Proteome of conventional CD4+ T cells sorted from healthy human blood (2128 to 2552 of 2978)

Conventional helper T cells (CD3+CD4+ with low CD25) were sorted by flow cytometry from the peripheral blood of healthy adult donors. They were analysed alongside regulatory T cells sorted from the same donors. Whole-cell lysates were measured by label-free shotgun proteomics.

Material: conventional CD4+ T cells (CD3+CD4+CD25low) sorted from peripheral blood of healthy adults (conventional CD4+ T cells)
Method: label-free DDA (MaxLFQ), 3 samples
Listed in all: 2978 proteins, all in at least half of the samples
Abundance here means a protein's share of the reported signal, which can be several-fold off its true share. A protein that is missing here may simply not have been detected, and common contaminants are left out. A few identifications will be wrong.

RING1 E3 ubiquitin-protein ligase RING1 — 23 ppm
NRF1 Nuclear respiratory factor 1 — 23 ppm
DENND4C DENN domain-containing protein 4C — 23 ppm
PPIE Peptidyl-prolyl cis-trans isomerase E — 23 ppm
MRPL3 Large ribosomal subunit protein uL3m — 23 ppm
PIK3R4 Phosphoinositide 3-kinase regulatory subunit 4 — 23 ppm
PIH1D1 PIH1 domain-containing protein 1 — 23 ppm
HECTD1 E3 ubiquitin-protein ligase HECTD1 — 23 ppm, found in 2 of 3
ASH2L Set1/Ash2 histone methyltransferase complex subunit ASH2 — 23 ppm
KDM2A Lysine-specific demethylase 2A — 23 ppm
ACSS1 Acetyl-coenzyme A synthetase 2-like, mitochondrial — 23 ppm
FDXR NADPH:adrenodoxin oxidoreductase, mitochondrial — 23 ppm
COA6 Cytochrome c oxidase assembly factor 6 homolog — 23 ppm
PANK4 4'-phosphopantetheine phosphatase — 22 ppm
UQCRQ Cytochrome b-c1 complex subunit 8 — 22 ppm
ZNF384 Zinc finger protein 384 — 22 ppm
FOXO1 Forkhead box protein O1 — 22 ppm
GYG1 Glycogenin-1 — 22 ppm
FAM114A2 Protein FAM114A2 — 22 ppm
TMX3 Protein disulfide-isomerase TMX3 — 22 ppm
CRNKL1 Crooked neck-like protein 1 — 22 ppm
RER1 Protein RER1 — 22 ppm, found in 2 of 3
ATP6V1D V-type proton ATPase subunit D — 22 ppm
STK39 STE20/SPS1-related proline-alanine-rich protein kinase — 22 ppm
CWC27 Spliceosome-associated protein CWC27 homolog — 22 ppm
DDB2 DNA damage-binding protein 2 — 22 ppm
SLC25A20 Mitochondrial carnitine/acylcarnitine carrier protein — 22 ppm, found in 2 of 3
HGH1 Protein HGH1 homolog — 22 ppm
LYAR Cell growth-regulating nucleolar protein — 22 ppm
STAG1 Cohesin subunit SA-1 — 22 ppm
WDR36 WD repeat-containing protein 36 — 22 ppm
UQCR10 Cytochrome b-c1 complex subunit 9 — 22 ppm
PCYOX1L Prenylcysteine oxidase 1-like — 22 ppm
PPP4R3A Serine/threonine-protein phosphatase 4 regulatory subunit 3A — 22 ppm
DDX41 Probable ATP-dependent RNA helicase DDX41 — 22 ppm
BMS1 Ribosome biogenesis protein BMS1 homolog — 22 ppm
ARAP1 Arf-GAP with Rho-GAP domain, ANK repeat and PH domain-containing protein 1 — 22 ppm
SULT1B1 Sulfotransferase 1B1 — 22 ppm
NPC2 NPC intracellular cholesterol transporter 2 — 22 ppm
PTPN23 Tyrosine-protein phosphatase non-receptor type 23 — 22 ppm
NUDT3 Diphosphoinositol polyphosphate phosphohydrolase 1 — 21 ppm
APOBEC3C DNA dC->dU-editing enzyme APOBEC-3C — 21 ppm
FGFR1OP2 FGFR1 oncogene partner 2 — 21 ppm
MCCC1 Methylcrotonoyl-CoA carboxylase subunit alpha, mitochondrial — 21 ppm
AGO2 Protein argonaute-2 — 21 ppm
COPS7A COP9 signalosome complex subunit 7a — 21 ppm
HBB Hemoglobin subunit beta — 21 ppm
RFX1 MHC class II regulatory factor RFX1 — 21 ppm
NIPBL Nipped-B-like protein — 21 ppm
ARHGEF7 Rho guanine nucleotide exchange factor 7 — 21 ppm
ACAA1 3-ketoacyl-CoA thiolase, peroxisomal — 21 ppm
XPOT Exportin-T — 21 ppm
APOBR Apolipoprotein B receptor — 21 ppm
SEC61A1 Protein transport protein Sec61 subunit alpha isoform 1 — 21 ppm
ABCF3 ATP-binding cassette sub-family F member 3 — 21 ppm
EXOSC7 Exosome complex component RRP42 — 21 ppm
CPPED1 Serine/threonine-protein phosphatase CPPED1 — 21 ppm
SRP19 Signal recognition particle 19 kDa protein — 21 ppm
PBXIP1 Pre-B-cell leukemia transcription factor-interacting protein 1 — 21 ppm
CNOT9 CCR4-NOT transcription complex subunit 9 — 21 ppm
PTCD3 Small ribosomal subunit protein mS39 — 21 ppm
UBE2O (E3-independent) E2 ubiquitin-conjugating enzyme — 21 ppm
FBXO7 F-box only protein 7 — 21 ppm
SYNE3 Nesprin-3 — 21 ppm
TPM2 Tropomyosin beta chain — 21 ppm, found in 2 of 3
ARL1 ADP-ribosylation factor-like protein 1 — 21 ppm
GMDS GDP-mannose 4,6 dehydratase — 21 ppm
IKZF3 Zinc finger protein Aiolos — 21 ppm
LAMTOR3 Ragulator complex protein LAMTOR3 — 21 ppm
RPAP3 RNA polymerase II-associated protein 3 — 21 ppm
MRPL11 Large ribosomal subunit protein uL11m — 21 ppm
NDUFB5 NADH dehydrogenase [ubiquinone] 1 beta subcomplex subunit 5, mitochondrial — 21 ppm
IKBKB Inhibitor of nuclear factor kappa-B kinase subunit beta — 20 ppm
ALDH18A1 Delta-1-pyrroline-5-carboxylate synthase — 20 ppm, found in 2 of 3
PLCB2 1-phosphatidylinositol 4,5-bisphosphate phosphodiesterase beta-2 — 20 ppm
POGLUT1 Protein O-glucosyltransferase 1 — 20 ppm
C16orf54 Transmembrane protein C16orf54 — 20 ppm
RAB18 Ras-related protein Rab-18 — 20 ppm
FTL Ferritin light chain — 20 ppm
PHIP PH-interacting protein — 20 ppm
MAD1L1 Mitotic spindle assembly checkpoint protein MAD1 — 20 ppm
REEP5 Receptor expression-enhancing protein 5 — 20 ppm
ARRB2 Beta-arrestin-2 — 20 ppm, found in 2 of 3
METTL13 eEF1A lysine and N-terminal methyltransferase — 20 ppm
VEZF1 Vascular endothelial zinc finger 1 — 20 ppm
NUP62 Nuclear pore glycoprotein p62 — 20 ppm
ZC3H14 Zinc finger CCCH domain-containing protein 14 — 20 ppm
RPF2 Ribosome production factor 2 homolog — 20 ppm
GGCT Gamma-glutamylcyclotransferase — 20 ppm
BRD3 Bromodomain-containing protein 3 — 20 ppm
NDUFB3 NADH dehydrogenase [ubiquinone] 1 beta subcomplex subunit 3 — 20 ppm
PMM2 Phosphomannomutase 2 — 20 ppm
ZNF622 Cytoplasmic 60S subunit biogenesis factor ZNF622 — 20 ppm
APPL1 DCC-interacting protein 13-alpha — 20 ppm
GRPEL1 GrpE protein homolog 1, mitochondrial — 20 ppm
WDR43 WD repeat-containing protein 43 — 20 ppm
RPS6KA1 Ribosomal protein S6 kinase alpha-1 — 20 ppm
SERPINB8 Serpin B8 — 20 ppm
SOAT1 Sterol O-acyltransferase 1 — 20 ppm
FXR1 RNA-binding protein FXR1 — 20 ppm, found in 2 of 3
UTP3 Something about silencing protein 10 — 20 ppm
ARSA Arylsulfatase A — 20 ppm
TPD52 Tumor protein D52 — 20 ppm
DDX3Y ATP-dependent RNA helicase DDX3Y — 20 ppm, found in 2 of 3
POLR1G DNA-directed RNA polymerase I subunit RPA34 — 20 ppm
IFIT5 Interferon-induced protein with tetratricopeptide repeats 5 — 20 ppm
PNKP Bifunctional polynucleotide phosphatase/kinase — 20 ppm
SMPD4 Sphingomyelin phosphodiesterase 4 — 20 ppm
ERGIC1 Endoplasmic reticulum-Golgi intermediate compartment protein 1 — 20 ppm
FNTA Protein farnesyltransferase/geranylgeranyltransferase type-1 subunit alpha — 20 ppm
CCNK Cyclin-K — 20 ppm
MARK2 Serine/threonine-protein kinase MARK2 — 19 ppm
APOL3 Apolipoprotein L3 — 19 ppm, found in 2 of 3
WASHC5 WASH complex subunit 5 — 19 ppm
HIP1R Huntingtin-interacting protein 1-related protein — 19 ppm
BRD2 Bromodomain-containing protein 2 — 19 ppm
SARS2 Serine--tRNA ligase, mitochondrial — 19 ppm
HPF1 Histone PARylation factor 1 — 19 ppm
ACOT9 Acyl-coenzyme A thioesterase 9, mitochondrial — 19 ppm
LSM1 U6 snRNA-associated Sm-like protein LSm1 — 19 ppm
YTHDC1 YTH domain-containing protein 1 — 19 ppm
DNAJA3 DnaJ homolog subfamily A member 3, mitochondrial — 19 ppm
COX7A2L Cytochrome c oxidase subunit 7A2-like, mitochondrial — 19 ppm, found in 2 of 3
PUM3 Pumilio homolog 3 — 19 ppm
CPOX Oxygen-dependent coproporphyrinogen-III oxidase, mitochondrial — 19 ppm
TP53BP1 TP53-binding protein 1 — 19 ppm
PPP6R2 Serine/threonine-protein phosphatase 6 regulatory subunit 2 — 19 ppm
ALKBH5 RNA demethylase ALKBH5 — 19 ppm
IPO9 Importin-9 — 19 ppm
ELP3 Elongator complex protein 3 — 19 ppm
HSD17B11 Estradiol 17-beta-dehydrogenase 11 — 19 ppm
KDM1A Lysine-specific histone demethylase 1A — 19 ppm
NOC3L Nucleolar complex protein 3 homolog — 19 ppm
GTPBP4 GTP-binding protein 4 — 19 ppm
HEATR1 HEAT repeat-containing protein 1 — 19 ppm
INTS3 Integrator complex subunit 3 — 19 ppm
USF2 Upstream stimulatory factor 2 — 19 ppm
PARP9 Protein mono-ADP-ribosyltransferase PARP9 — 19 ppm
KDM3B Lysine-specific demethylase 3B — 19 ppm
HBS1L HBS1-like protein — 19 ppm, found in 2 of 3
KIAA1143 Uncharacterized protein KIAA1143 — 19 ppm
ADGRE5 Adhesion G protein-coupled receptor E5 — 19 ppm
PEA15 Astrocytic phosphoprotein PEA-15 — 19 ppm
NSD3 Histone-lysine N-methyltransferase NSD3 — 19 ppm
AARSD1 Alanyl-tRNA editing protein Aarsd1 — 19 ppm
CCDC22 Coiled-coil domain-containing protein 22 — 19 ppm
UBXN7 UBX domain-containing protein 7 — 19 ppm
EXOSC4 Exosome complex component RRP41 — 19 ppm
VPS18 Vacuolar protein sorting-associated protein 18 homolog — 19 ppm
ZNF830 Zinc finger protein 830 — 18 ppm
SLC25A4 ADP/ATP translocase 1 — 18 ppm, found in 2 of 3
TMEM33 Transmembrane protein 33 — 18 ppm
USP10 Ubiquitin carboxyl-terminal hydrolase 10 — 18 ppm
MOB4 MOB-like protein phocein — 18 ppm
ARFGEF1 Brefeldin A-inhibited guanine nucleotide-exchange protein 1 — 18 ppm
IRF2BP2 Interferon regulatory factor 2-binding protein 2 — 18 ppm
PRRC2A Protein PRRC2A — 18 ppm, found in 2 of 3
PPHLN1 Periphilin-1 — 18 ppm, found in 2 of 3
C9 Complement component C9 — 18 ppm
RFC1 Replication factor C subunit 1 — 18 ppm
IWS1 Protein IWS1 homolog — 18 ppm
PRKCQ Protein kinase C theta type — 18 ppm
DHX36 ATP-dependent DNA/RNA helicase DHX36 — 18 ppm
VIRMA Protein virilizer homolog — 18 ppm
RABL6 Rab-like protein 6 — 18 ppm
EIF2B4 Translation initiation factor eIF2B subunit delta — 18 ppm
DNAJC7 DnaJ homolog subfamily C member 7 — 18 ppm
TXNRD2 Thioredoxin reductase 2, mitochondrial — 18 ppm, found in 2 of 3
SDF2L1 Stromal cell-derived factor 2-like protein 1 — 18 ppm
SEC62 Translocation protein SEC62 — 18 ppm, found in 2 of 3
CFDP1 Craniofacial development protein 1 — 18 ppm
EVI2B Protein EVI2B — 18 ppm
CTSZ Cathepsin Z — 18 ppm
TUBB4A Tubulin beta-4A chain — 18 ppm
PRKAG1 5'-AMP-activated protein kinase subunit gamma-1 — 18 ppm
DERA Deoxyribose-phosphate aldolase — 18 ppm
ENGASE Cytosolic endo-beta-N-acetylglucosaminidase — 18 ppm
YKT6 Synaptobrevin homolog YKT6 — 18 ppm
MAP2K4 Dual specificity mitogen-activated protein kinase kinase 4 — 18 ppm
VPS33A Vacuolar protein sorting-associated protein 33A — 18 ppm
POM121C Nuclear envelope pore membrane protein POM 121C — 18 ppm
SZRD1 SUZ RNA-binding domain-containing — 18 ppm, found in 2 of 3
SPAG7 Sperm-associated antigen 7 — 18 ppm
ABT1 Activator of basal transcription 1 — 18 ppm
DNMT1 DNA (cytosine-5)-methyltransferase 1 — 18 ppm
POU2F1 POU domain, class 2, transcription factor 1 — 18 ppm
MRPS22 Small ribosomal subunit protein mS22 — 18 ppm
PDLIM5 PDZ and LIM domain protein 5 — 18 ppm
NUDCD1 NudC domain-containing protein 1 — 18 ppm
GAA Lysosomal alpha-glucosidase — 18 ppm
TRMT6 tRNA (adenine(58)-N(1))-methyltransferase non-catalytic subunit TRM6 — 18 ppm
USP48 Ubiquitin carboxyl-terminal hydrolase 48 — 18 ppm
MIDEAS Mitotic deacetylase-associated SANT domain protein — 18 ppm
PRKAA1 5'-AMP-activated protein kinase catalytic subunit alpha-1 — 18 ppm
EP400 E1A-binding protein p400 — 18 ppm
RIPK1 Receptor-interacting serine/threonine-protein kinase 1 — 18 ppm
AGFG2 Arf-GAP domain and FG repeat-containing protein 2 — 18 ppm
GNG5 Guanine nucleotide-binding protein G(I)/G(S)/G(O) subunit gamma-5 — 18 ppm
TMED4 Transmembrane emp24 domain-containing protein 4 — 18 ppm
RIOX1 Ribosomal oxygenase 1 — 18 ppm
FAM50A/FAM50B Protein FAM50A — 18 ppm
DHX8 ATP-dependent RNA helicase DHX8 — 18 ppm
MRPL1 Large ribosomal subunit protein uL1m — 18 ppm
NDUFAF2 NADH dehydrogenase [ubiquinone] 1 alpha subcomplex assembly factor 2 — 18 ppm
METTL3 N(6)-adenosine-methyltransferase catalytic subunit METTL3 — 18 ppm
NBN Nibrin — 18 ppm
MESD LRP chaperone MESD — 18 ppm
ACYP1 Acylphosphatase-1 — 17 ppm
NDUFB7 NADH dehydrogenase [ubiquinone] 1 beta subcomplex subunit 7 — 17 ppm
HEXA Beta-hexosaminidase subunit alpha — 17 ppm
SLC44A2 Choline transporter-like protein 2 — 17 ppm
REXO2 Oligoribonuclease, mitochondrial — 17 ppm
POLR2J/POLR2J3/POLR2J2 DNA-directed RNA polymerase II subunit RPB11-a — 17 ppm
C11orf68 UPF0696 protein C11orf68 — 17 ppm
RNASEH2B Ribonuclease H2 subunit B — 17 ppm
PARVG Gamma-parvin — 17 ppm
FYTTD1 UAP56-interacting factor — 17 ppm
MSH3 DNA mismatch repair protein Msh3 — 17 ppm
USP4 Ubiquitin carboxyl-terminal hydrolase 4 — 17 ppm
IFI35 Interferon-induced 35 kDa protein — 17 ppm
VPS11 Vacuolar protein sorting-associated protein 11 homolog — 17 ppm, found in 2 of 3
CISD2 CDGSH iron-sulfur domain-containing protein 2 — 17 ppm
DGKZ Diacylglycerol kinase zeta — 17 ppm, found in 2 of 3
TANK TRAF family member-associated NF-kappa-B activator — 17 ppm
MRPL37 Large ribosomal subunit protein mL37 — 17 ppm
DYNLT3 Dynein light chain Tctex-type 3 — 17 ppm
IGLC3/IGLC2/IGLC1/… Immunoglobulin lambda constant 3 — 17 ppm
TRAPPC5 Trafficking protein particle complex subunit 5 — 17 ppm
DDX54 ATP-dependent RNA helicase DDX54 — 17 ppm, found in 2 of 3
KYAT1 Kynurenine--oxoglutarate transaminase 1 — 17 ppm
NDUFA6 NADH dehydrogenase [ubiquinone] 1 alpha subcomplex subunit 6 — 17 ppm
KLC1 Kinesin light chain 1 — 17 ppm
ITPKB Inositol-trisphosphate 3-kinase B — 17 ppm
ZC3H18 Zinc finger CCCH domain-containing protein 18 — 17 ppm
COMT Catechol O-methyltransferase — 17 ppm
SUGP1 SURP and G-patch domain-containing protein 1 — 17 ppm
ARHGAP27 Rho GTPase-activating protein 27 — 17 ppm
CSTF2T Cleavage stimulation factor subunit 2 tau variant — 17 ppm
FAF2 FAS-associated factor 2 — 17 ppm
GOLGB1 Golgin subfamily B member 1 — 17 ppm, found in 2 of 3
LRWD1 Leucine-rich repeat and WD repeat-containing protein 1 — 17 ppm
DERL1 Derlin-1 — 17 ppm, found in 2 of 3
SNAPIN SNARE-associated protein Snapin — 17 ppm
APIP Methylthioribulose-1-phosphate dehydratase — 17 ppm
SMAD2 Mothers against decapentaplegic homolog 2 — 17 ppm
MPG DNA-3-methyladenine glycosylase — 17 ppm
ARMC1 Armadillo repeat-containing protein 1 — 17 ppm, found in 2 of 3
NSUN5 28S rRNA (cytosine-C(5))-methyltransferase — 17 ppm
ACBD3 Golgi resident protein GCP60 — 17 ppm
XRCC1 DNA repair protein XRCC1 — 17 ppm
RAB3GAP1 Rab3 GTPase-activating protein catalytic subunit — 16 ppm
EIF2B2 Translation initiation factor eIF2B subunit beta — 16 ppm
STT3B Dolichyl-diphosphooligosaccharide--protein glycosyltransferase subunit STT3B — 16 ppm, found in 2 of 3
MRPS17 Small ribosomal subunit protein uS17m — 16 ppm
TBC1D10B TBC1 domain family member 10B — 16 ppm
ADAM10 Disintegrin and metalloproteinase domain-containing protein 10 — 16 ppm
CHMP2B Charged multivesicular body protein 2b — 16 ppm
SNX9 Sorting nexin-9 — 16 ppm, found in 2 of 3
MPDU1 Mannose-P-dolichol utilization defect 1 protein — 16 ppm
OARD1 ADP-ribose glycohydrolase OARD1 — 16 ppm
BCL2 Apoptosis regulator Bcl-2 — 16 ppm, found in 2 of 3
RBM12B RNA-binding protein 12B — 16 ppm
PPP4C Serine/threonine-protein phosphatase 4 catalytic subunit — 16 ppm
NUDT19 Acyl-coenzyme A diphosphatase NUDT19 — 16 ppm
ACSL3 Fatty acid CoA ligase Acsl3 — 16 ppm
SCAF11 Protein SCAF11 — 16 ppm
NOMO1/NOMO3/NOMO2 BOS complex subunit NOMO1 — 16 ppm
GTF2F1 General transcription factor IIF subunit 1 — 16 ppm
MRPL45 Large ribosomal subunit protein mL45 — 16 ppm
TRMT10C tRNA methyltransferase 10 homolog C — 16 ppm
TRAPPC10 Trafficking protein particle complex subunit 10 — 16 ppm
PITPNA Phosphatidylinositol transfer protein alpha isoform — 16 ppm, found in 2 of 3
MCM5 DNA replication licensing factor MCM5 — 16 ppm
MRPL15 Large ribosomal subunit protein uL15m — 16 ppm
DSTN Destrin — 16 ppm
NRM Nurim — 16 ppm
KPNA1 Importin subunit alpha-5 — 16 ppm
TBCD Tubulin-specific chaperone D — 16 ppm
MAGT1 Dolichyl-diphosphooligosaccharide--protein glycosyltransferase subunit MAGT1 — 16 ppm
STAT2 Signal transducer and activator of transcription 2 — 16 ppm
RAB43 Ras-related protein Rab-43 — 16 ppm
RPS27L Ribosomal protein eS27-like — 16 ppm, found in 2 of 3
NHEJ1 Non-homologous end-joining factor 1 — 16 ppm
HECTD3 E3 ubiquitin-protein ligase HECTD3 — 16 ppm
DPP4 Dipeptidyl peptidase 4 — 16 ppm
METTL14 N(6)-adenosine-methyltransferase non-catalytic subunit METTL14 — 16 ppm, found in 2 of 3
VCPIP1 Deubiquitinating protein VCPIP1 — 16 ppm
POLR2M DNA-directed RNA polymerase II subunit GRINL1A, isoforms 4/5 — 15 ppm
CSDE1 Cold shock domain-containing protein E1 — 15 ppm
PPIL4 Peptidyl-prolyl cis-trans isomerase-like 4 — 15 ppm
ANKRD13A Ankyrin repeat domain-containing protein 13A — 15 ppm
LPCAT1 Lysophosphatidylcholine acyltransferase 1 — 15 ppm
FKBP11 Peptidyl-prolyl cis-trans isomerase FKBP11 — 15 ppm, found in 2 of 3
HSPA14 Heat shock 70 kDa protein 14 — 15 ppm
CD59 CD59 glycoprotein — 15 ppm
FRYL Protein furry homolog-like — 15 ppm
CNTRL Centriolin — 15 ppm
PGP Glycerol-3-phosphate phosphatase — 15 ppm
PREB Guanine nucleotide-exchange factor SEC12 — 15 ppm
CRYBG1 Beta/gamma crystallin domain-containing protein 1 — 15 ppm
FRG1 Protein FRG1 — 15 ppm
MRPL41 Large ribosomal subunit protein mL41 — 15 ppm
PAPSS1 Bifunctional 3'-phosphoadenosine 5'-phosphosulfate synthase 1 — 15 ppm
HEATR5B HEAT repeat-containing protein 5B — 15 ppm
EDC3 Enhancer of mRNA-decapping protein 3 — 15 ppm
BCCIP BRCA2 and CDKN1A-interacting protein — 15 ppm, found in 2 of 3
TRIM22 E3 ubiquitin-protein ligase TRIM22 — 15 ppm, found in 2 of 3
AGFG1 Arf-GAP domain and FG repeat-containing protein 1 — 15 ppm, found in 2 of 3
RBM28 RNA-binding protein 28 — 15 ppm
ECPAS Proteasome adapter and scaffold protein ECM29 — 15 ppm
DAXX Death domain-associated protein 6 — 15 ppm
VAC14 Protein VAC14 homolog — 15 ppm
TAF9 Transcription initiation factor TFIID subunit 9 — 15 ppm
UPP1 Uridine phosphorylase 1 — 15 ppm
HECA Headcase protein homolog — 15 ppm
ASMTL Probable bifunctional dTTP/UTP pyrophosphatase/methyltransferase protein — 15 ppm
TMEM205 Transmembrane protein 205 — 15 ppm, found in 2 of 3
PPP3CC Serine/threonine-protein phosphatase 2B catalytic subunit gamma isoform — 15 ppm
RABEP1 Rab GTPase-binding effector protein 1 — 15 ppm
SGTA Small glutamine-rich tetratricopeptide repeat-containing protein alpha — 15 ppm
TRIM33 E3 ubiquitin-protein ligase TRIM33 — 15 ppm
CHKB Choline/ethanolamine kinase — 15 ppm
ZNF276 Zinc finger protein 276 — 15 ppm
STRIP1 Striatin-interacting protein 1 — 15 ppm, found in 2 of 3
PDE6D Retinal rod rhodopsin-sensitive cGMP 3',5'-cyclic phosphodiesterase subunit delta — 15 ppm
TRAPPC3 Trafficking protein particle complex subunit 3 — 15 ppm
ETFDH Electron transfer flavoprotein-ubiquinone oxidoreductase, mitochondrial — 15 ppm
LAS1L Ribosomal biogenesis protein LAS1L — 15 ppm, found in 2 of 3
AP1G2 AP-1 complex subunit gamma-like 2 — 15 ppm
GBP4 Guanylate-binding protein 4 — 15 ppm
DNAJC17 DnaJ homolog subfamily C member 17 — 15 ppm
CASP8 Caspase-8 — 15 ppm, found in 2 of 3
MAN2C1 Alpha-mannosidase 2C1 — 15 ppm
GAPVD1 GTPase-activating protein and VPS9 domain-containing protein 1 — 15 ppm
LDLRAP1 Low density lipoprotein receptor adapter protein 1 — 15 ppm
TLE5 TLE family member 5 — 14 ppm
ATG5 Autophagy protein 5 — 14 ppm
EIF2D Eukaryotic translation initiation factor 2D — 14 ppm
DTYMK Thymidylate kinase — 14 ppm
HMG20A High mobility group protein 20A — 14 ppm
CRTC3 CREB-regulated transcription coactivator 3 — 14 ppm
DDX50 ATP-dependent RNA helicase DDX50 — 14 ppm
RDH14 Retinol dehydrogenase 14 — 14 ppm
RCL1 RNA 3'-terminal phosphate cyclase-like protein — 14 ppm
LBH Protein LBH — 14 ppm, found in 2 of 3
PFDN4 Prefoldin subunit 4 — 14 ppm
ZNF148 Zinc finger protein 148 — 14 ppm
CCDC124 Coiled-coil domain-containing protein 124 — 14 ppm
OTUD6B Deubiquitinase OTUD6B — 14 ppm
NUP37 Nucleoporin Nup37 — 14 ppm
DOCK9 Dedicator of cytokinesis protein 9 — 14 ppm
DLGAP4 Disks large-associated protein 4 — 14 ppm, found in 2 of 3
CHD2 Chromodomain-helicase-DNA-binding protein 2 — 14 ppm
GRIPAP1 GRIP1-associated protein 1 — 14 ppm
PPP1R14B Protein phosphatase 1 regulatory subunit 14B — 14 ppm
CNPY3 Protein canopy homolog 3 — 14 ppm
WAPL Wings apart-like protein homolog — 14 ppm
MRPL38 Large ribosomal subunit protein mL38 — 14 ppm
MCRIP1 Mapk-regulated corepressor-interacting protein 1 — 14 ppm, found in 2 of 3
SLK STE20-like serine/threonine-protein kinase — 14 ppm
ATP5MK ATP synthase F(0) complex subunit k, mitochondrial — 14 ppm, found in 2 of 3
NADK2 NAD kinase 2, mitochondrial — 14 ppm
SUPV3L1 ATP-dependent RNA helicase SUPV3L1, mitochondrial — 14 ppm
OGFOD1 Prolyl 3-hydroxylase OGFOD1 — 14 ppm, found in 2 of 3
RBM22 Pre-mRNA-splicing factor RBM22 — 14 ppm
DDX55 ATP-dependent RNA helicase DDX55 — 14 ppm
SIRPG Signal-regulatory protein gamma — 14 ppm, found in 2 of 3
TUBGCP2 Gamma-tubulin complex component 2 — 14 ppm
TRMT61A tRNA (adenine(58)-N(1))-methyltransferase catalytic subunit TRMT61A — 14 ppm
AARS2 Alanine--tRNA ligase, mitochondrial — 14 ppm
DHX30 ATP-dependent RNA helicase DHX30 — 14 ppm
CYLD Ubiquitin carboxyl-terminal hydrolase CYLD — 14 ppm, found in 2 of 3
DDAH2 Putative hydrolase DDAH2 — 14 ppm
CC2D1B Coiled-coil and C2 domain-containing protein 1B — 14 ppm
COMMD3 COMM domain-containing protein 3 — 14 ppm
TMEM14C Transmembrane protein 14C — 14 ppm
TCEAL3/TCEAL6/TCEAL5 Transcription elongation factor A protein-like 3 — 14 ppm, found in 2 of 3
RBBP9 Serine hydrolase RBBP9 — 13 ppm, found in 2 of 3
H1-1 Histone H1.1 — 13 ppm
MCM7 DNA replication licensing factor MCM7 — 13 ppm
AKT1 RAC-alpha serine/threonine-protein kinase — 13 ppm
DYNC1LI2 Cytoplasmic dynein 1 light intermediate chain 2 — 13 ppm
PPP3R1 Calcineurin subunit B type 1 — 13 ppm, found in 2 of 3
RNF40 E3 ubiquitin-protein ligase BRE1B — 13 ppm, found in 2 of 3
POLE3 DNA polymerase epsilon subunit 3 — 13 ppm
ABCF2 ATP-binding cassette sub-family F member 2 — 13 ppm
SYTL1 Synaptotagmin-like protein 1 — 13 ppm, found in 2 of 3
BACH2 Transcription regulator protein BACH2 — 13 ppm
KCMF1 E3 ubiquitin-protein ligase KCMF1 — 13 ppm
GNPDA2 Glucosamine-6-phosphate deaminase 2 — 13 ppm
CMTR1 Cap-specific mRNA (nucleoside-2'-O-)-methyltransferase 1 — 13 ppm
THEM6 Protein THEM6 — 13 ppm
KRR1 KRR1 small subunit processome component homolog — 13 ppm
NT5DC1 5'-nucleotidase domain-containing protein 1 — 13 ppm
CD2BP2 CD2 antigen cytoplasmic tail-binding protein 2 — 13 ppm
MDP1 Magnesium-dependent phosphatase 1 — 13 ppm
PPP2R5A Serine/threonine-protein phosphatase 2A 56 kDa regulatory subunit alpha isoform — 13 ppm
DCAF1 DDB1- and CUL4-associated factor 1 — 13 ppm, found in 2 of 3
CRYL1 Lambda-crystallin homolog — 13 ppm, found in 2 of 3
TSR2 Pre-rRNA-processing protein TSR2 homolog — 13 ppm
RNF113A E3 ubiquitin-protein ligase RNF113A — 13 ppm
MCMBP Mini-chromosome maintenance complex-binding protein — 13 ppm
CARD8 Caspase recruitment domain-containing protein 8 — 13 ppm, found in 2 of 3
WTAP Pre-mRNA-splicing regulator WTAP — 13 ppm
IMP3 U3 small nucleolar ribonucleoprotein protein IMP3 — 13 ppm
MRPS35 Small ribosomal subunit protein mS35 — 13 ppm
SAP130 Histone deacetylase complex subunit SAP130 — 13 ppm, found in 2 of 3
UIMC1 BRCA1-A complex subunit RAP80 — 13 ppm, found in 2 of 3
ELP1 Elongator complex protein 1 — 13 ppm
GTF2E2 Transcription initiation factor IIE subunit beta — 13 ppm
HSPBP1 Hsp70-binding protein 1 — 13 ppm
MRPL19 Large ribosomal subunit protein bL19m — 13 ppm
XRN1 5'-3' exoribonuclease 1 — 13 ppm
GCLM Glutamate--cysteine ligase regulatory subunit — 13 ppm
MRPL47 Large ribosomal subunit protein uL29m — 13 ppm
TMED7 Transmembrane emp24 domain-containing protein 7 — 13 ppm
WDR3 WD repeat-containing protein 3 — 13 ppm, found in 2 of 3
STK17B Serine/threonine-protein kinase 17B — 13 ppm, found in 2 of 3
ZPR1 Zinc finger protein ZPR1 — 13 ppm
BRD8 Bromodomain-containing protein 8 — 13 ppm, found in 2 of 3
ITPR2 Inositol 1,4,5-trisphosphate-gated calcium channel ITPR2 — 13 ppm, found in 2 of 3
SLAIN2 SLAIN motif-containing protein 2 — 13 ppm
CIB1 Calcium and integrin-binding protein 1 — 13 ppm
SDE2 Splicing regulator SDE2 — 13 ppm
RPS4Y1 Small ribosomal subunit protein eS4, Y isoform 1 — 13 ppm, found in 2 of 3